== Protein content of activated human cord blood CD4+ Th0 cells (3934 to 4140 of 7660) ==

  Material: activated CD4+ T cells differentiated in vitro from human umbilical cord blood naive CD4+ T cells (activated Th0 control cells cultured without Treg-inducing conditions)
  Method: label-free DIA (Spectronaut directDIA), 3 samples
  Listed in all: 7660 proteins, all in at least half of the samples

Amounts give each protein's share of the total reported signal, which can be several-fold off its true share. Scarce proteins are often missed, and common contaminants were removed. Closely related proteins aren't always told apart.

Gene	Name	Amount (ppm)
ENG	Endoglin	9.4
SLC25A28	Mitoferrin-2	9.4
SDR39U1	Epimerase family protein SDR39U1	9.4
ORMDL3	ORM1-like protein 3	9.4
GPALPP1	GPALPP motifs-containing protein 1	9.4
IL4I1	L-amino-acid oxidase	9.4
TAF5L	TAF5-like RNA polymerase II p300/CBP-associated factor-associated factor 65 kDa subunit 5L	9.4
TRMT61A	tRNA (adenine(58)-N(1))-methyltransferase catalytic subunit TRMT61A	9.4
MATK	Megakaryocyte-associated tyrosine-protein kinase	9.4
PSMD9	26S proteasome non-ATPase regulatory subunit 9	9.3
PRPS1	Ribose-phosphate pyrophosphokinase 1	9.3
TMEM50B	Transmembrane protein 50B	9.3
IBA57	Iron-sulfur cluster assembly factor IBA57, mitochondrial	9.3
KANSL2	KAT8 regulatory NSL complex subunit 2	9.3
TRBV7-2	T cell receptor beta variable 7-2	9.3
TC2N	Tandem C2 domains nuclear protein	9.3
HERC2	E3 ubiquitin-protein ligase HERC2	9.3
TMEM192	Transmembrane protein 192	9.3
JADE2	E3 ubiquitin-protein ligase Jade-2	9.3
ASCC1	Activating signal cointegrator 1 complex subunit 1	9.3
RCOR1	REST corepressor 1	9.3
EXTL2	Exostosin-like 2	9.3
DNLZ	DNL-type zinc finger protein	9.3
TRMT61B	tRNA (adenine(58)-N(1))-methyltransferase, mitochondrial	9.3
SHPRH	E3 ubiquitin-protein ligase SHPRH	9.3
VPS16	Vacuolar protein sorting-associated protein 16 homolog	9.2
SNTB1	Beta-1-syntrophin	9.2
CLEC2B	C-type lectin domain family 2 member B	9.2
CAMK4	Calcium/calmodulin-dependent protein kinase type IV	9.2
PLAA	Phospholipase A-2-activating protein	9.2
LENG1	Leukocyte receptor cluster member 1	9.2
POLR1H	DNA-directed RNA polymerase I subunit RPA12	9.2
BTF3L4	Transcription factor BTF3 homolog 4	9.2
KDM6B	Lysine-specific demethylase 6B	9.2
ATP11A	Phospholipid-transporting ATPase IH	9.2
IRF8	Interferon regulatory factor 8	9.2
BRPF3	Bromodomain and PHD finger-containing protein 3	9.2
PCYT1A	Choline-phosphate cytidylyltransferase A	9.2
REXO2	Oligoribonuclease, mitochondrial	9.2
WBP4	WW domain-binding protein 4	9.2
USP9Y	Ubiquitin carboxyl-terminal hydrolase 9Y	9.2
ZNF865	Zinc finger protein 865	9.2
MMS19	MMS19 nucleotide excision repair protein homolog	9.2
CASK	Peripheral plasma membrane protein CASK	9.2
MINPP1	Multiple inositol polyphosphate phosphatase 1	9.2
STARD7	StAR-related lipid transfer protein 7, mitochondrial	9.2
CHD8	Chromodomain-helicase-DNA-binding protein 8	9.1
BBX	HMG box transcription factor BBX	9.1
PM20D2	Xaa-Arg dipeptidase	9.1
CDC42SE2	CDC42 small effector protein 2	9.1
FAM177A1	Protein FAM177A1	9.1
ADA2	Adenosine deaminase 2	9.1
SETD1A	Histone-lysine N-methyltransferase SETD1A	9.1
FLAD1	FAD synthase	9.1
ARID5B	AT-rich interactive domain-containing protein 5B	9.1
APOBEC3B	DNA dC->dU-editing enzyme APOBEC-3B	9.1
PIH1D1	PIH1 domain-containing protein 1	9.1
DNASE2	Deoxyribonuclease-2-alpha	9.1
CD28	T-cell-specific surface glycoprotein CD28	9.1
MARCKS	Myristoylated alanine-rich C-kinase substrate	9.1
AKAP12	A-kinase anchor protein 12	9.1
MCEE	Methylmalonyl-CoA epimerase, mitochondrial	9.1
CEP128	Centrosomal protein of 128 kDa	9.1
DSTN	Destrin	9.1
ARFGAP1	ADP-ribosylation factor GTPase-activating protein 1	9.1
UNG	Uracil-DNA glycosylase	9.1
CUL2	Cullin-2	9.1
WDR48	WD repeat-containing protein 48	9.1
MYC	Myc proto-oncogene protein	9.1
TAF7	Transcription initiation factor TFIID subunit 7	9
CAMK2B	Calcium/calmodulin-dependent protein kinase type II subunit beta	9
MTAP	S-methyl-5'-thioadenosine phosphorylase	9
TRAPPC4	Trafficking protein particle complex subunit 4	9
BAHD1	Bromo adjacent homology domain-containing 1 protein	9
UBA6	Ubiquitin-like modifier-activating enzyme 6	9
IMPA1	Inositol monophosphatase 1	9
TTN	Titin	9
GPATCH11	G patch domain-containing protein 11	9
DNAJC16	DnaJ homolog subfamily C member 16	9
CACTIN	Splicing factor Cactin	9
SCAP	Sterol regulatory element-binding protein cleavage-activating protein	9
BCCIP	BRCA2 and CDKN1A-interacting protein	9
RAB5IF	GEL complex subunit OPTI	9
CENPO	Centromere protein O	9
ENOPH1	Enolase-phosphatase E1	9
ALDH7A1	Alpha-aminoadipic semialdehyde dehydrogenase	9
ILK	Scaffold protein ILK	9
PTK7	Inactive tyrosine-protein kinase 7	9
EPHX2	Bifunctional epoxide hydrolase 2	9
DPY19L3	Protein C-mannosyl-transferase DPY19L3	8.9
ATF6B	Cyclic AMP-dependent transcription factor ATF-6 beta	8.9
SAP30	Histone deacetylase complex subunit SAP30	8.9
GALM	Galactose mutarotase	8.9
RAB19	Ras-related protein Rab-19	8.9
SCAI	Protein SCAI	8.9
TAF9B	Transcription initiation factor TFIID subunit 9B	8.9
ARB2A	Cotranscriptional regulator ARB2A	8.9
PACSIN2	Protein kinase C and casein kinase substrate in neurons protein 2	8.9
NUCKS1	Nuclear ubiquitous casein and cyclin-dependent kinase substrate 1	8.9
GMPPB	Mannose-1-phosphate guanylyltransferase catalytic subunit beta	8.9
UROD	Uroporphyrinogen decarboxylase	8.8
ARHGAP15	Rho GTPase-activating protein 15	8.8
INPP4B	Inositol polyphosphate 4-phosphatase type II	8.8
DRG2	Developmentally-regulated GTP-binding protein 2	8.8
FAM76B	Protein FAM76B	8.8
ACTR5	Actin-related protein 5	8.8
RECQL4	ATP-dependent DNA helicase Q4	8.8
BLTP2	Bridge-like lipid transfer protein family member 2	8.8
NRDC	Nardilysin	8.8
OSTF1	Osteoclast-stimulating factor 1	8.8
NUDCD2	NudC domain-containing protein 2	8.8
GZMB	Granzyme B	8.8
VEZF1	Vascular endothelial zinc finger 1	8.8
GAA	Lysosomal alpha-glucosidase	8.8
CLSPN	Claspin	8.8
ABHD17A	Alpha/beta hydrolase domain-containing protein 17A	8.8
PHF12	PHD finger protein 12	8.8
AP1S2	AP-1 complex subunit sigma-2	8.8
S100A10	Protein S100-A10	8.8
DHFR	Dihydrofolate reductase	8.8
MPRIP	Myosin phosphatase Rho-interacting protein	8.8
BTLA	B- and T-lymphocyte attenuator	8.7
GTF2H3	General transcription factor IIH subunit 3	8.7
UBE2V2	Ubiquitin-conjugating enzyme E2 variant 2	8.7
TMEM135	Transmembrane protein 135	8.7
CBX4	E3 SUMO-protein ligase CBX4	8.7
PRDM2	PR domain zinc finger protein 2	8.7
SEPTIN6	Septin-6	8.7
APOBR	Apolipoprotein B receptor	8.7
DLGAP5	Disks large-associated protein 5	8.7
COX11	Cytochrome c oxidase assembly protein COX11, mitochondrial	8.6
SNX27	Sorting nexin-27	8.6
NAT14	Probable N-acetyltransferase 14	8.6
KIF23	Kinesin-like protein KIF23	8.6
NBR1	Next to BRCA1 gene 1 protein	8.6
HGS	Hepatocyte growth factor-regulated tyrosine kinase substrate	8.6
ZC3HC1	Zinc finger C3HC-type protein 1	8.6
ARRDC1	Arrestin domain-containing protein 1	8.6
EPC1	Enhancer of polycomb homolog 1	8.6
HDAC3	Histone deacetylase 3	8.6
TRBV6-5	T cell receptor beta variable 6-5	8.6
USP20	Ubiquitin carboxyl-terminal hydrolase 20	8.6
PLPP6	Polyisoprenoid diphosphate/phosphate phosphohydrolase PLPP6	8.6
DEFA1/DEFA3	Neutrophil defensin 1	8.6
ZMYM2	Zinc finger MYM-type protein 2	8.6
MAPK1	Mitogen-activated protein kinase 1	8.6
TOPBP1	DNA topoisomerase 2-binding protein 1	8.6
CENPW	Centromere protein W	8.6
CIAO2B	Cytosolic iron-sulfur assembly component 2B	8.6
ILKAP	Integrin-linked kinase-associated serine/threonine phosphatase 2C	8.6
SLC39A11	Zinc transporter ZIP11	8.6
ALG14	UDP-N-acetylglucosamine transferase subunit ALG14	8.5
PRF1	Perforin-1	8.5
ZNF622	Cytoplasmic 60S subunit biogenesis factor ZNF622	8.5
PTGR3	Prostaglandin reductase 3	8.5
CAMK2G	Calcium/calmodulin-dependent protein kinase type II subunit gamma	8.5
PEPD	Xaa-Pro dipeptidase	8.5
GRAP	GRB2-related adapter protein	8.5
WDTC1	WD and tetratricopeptide repeats protein 1	8.5
TMEM9B	Transmembrane protein 9B	8.5
PARVG	Gamma-parvin	8.5
SELENON	Selenoprotein N	8.5
USP48	Ubiquitin carboxyl-terminal hydrolase 48	8.5
RIPOR2	Rho family-interacting cell polarization regulator 2	8.5
ACSF2	Medium-chain acyl-CoA ligase ACSF2, mitochondrial	8.5
DTD1	D-aminoacyl-tRNA deacylase 1	8.5
CLEC2D	C-type lectin domain family 2 member D	8.4
TMEM9	Proton-transporting V-type ATPase complex assembly regulator TMEM9	8.4
VPS11	Vacuolar protein sorting-associated protein 11 homolog	8.4
MIDEAS	Mitotic deacetylase-associated SANT domain protein	8.4
ME3	NADP-dependent malic enzyme, mitochondrial	8.4
STK24	Serine/threonine-protein kinase 24	8.4
PEF1	Peflin	8.4
NSL1	Kinetochore-associated protein NSL1 homolog	8.4
INO80C	INO80 complex subunit C	8.4
PDCD2L	Programmed cell death protein 2-like	8.4
XYLT2	Xylosyltransferase 2	8.4
CLASP2	CLIP-associating protein 2	8.4
MED15	Mediator of RNA polymerase II transcription subunit 15	8.4
POGLUT1	Protein O-glucosyltransferase 1	8.4
AGO1	Protein argonaute-1	8.4
SGO2	Shugoshin 2	8.4
NOTCH2	Neurogenic locus notch homolog protein 2	8.4
TMIGD2	Transmembrane and immunoglobulin domain-containing protein 2	8.4
TTC13	Tetratricopeptide repeat protein 13	8.3
FBXL20	F-box/LRR-repeat protein 20	8.3
SETMAR	Histone-lysine N-methyltransferase SETMAR	8.3
ARHGAP4	Rho GTPase-activating protein 4	8.3
EIF3J	Eukaryotic translation initiation factor 3 subunit J	8.3
GPHN	Gephyrin	8.3
TMEM208	Transmembrane protein 208	8.3
PATZ1	POZ-, AT hook-, and zinc finger-containing protein 1	8.3
EMP3	Epithelial membrane protein 3	8.3
MAPRE2	Microtubule-associated protein RP/EB family member 2	8.3
DCTN1	Dynactin subunit 1	8.3
MGAT4A	Alpha-1,3-mannosyl-glycoprotein 4-beta-N-acetylglucosaminyltransferase A	8.3
CYP1A1	Cytochrome P450 1A1	8.3
LRCH4	Leucine-rich repeat and calponin homology domain-containing protein 4	8.3
ELL	RNA polymerase II elongation factor ELL	8.3
FAM78A	Protein FAM78A	8.3
PIN1	Peptidyl-prolyl cis-trans isomerase NIMA-interacting 1	8.2
DROSHA	Ribonuclease 3	8.2
SLC25A25	Mitochondrial adenyl nucleotide antiporter SLC25A25	8.2
NR4A2	Nuclear receptor subfamily 4 group A member 2	8.2
KLHL6	Kelch-like protein 6	8.2
FAF1	FAS-associated factor 1	8.2
RAP1GDS1	Rap1 GTPase-GDP dissociation stimulator 1	8.2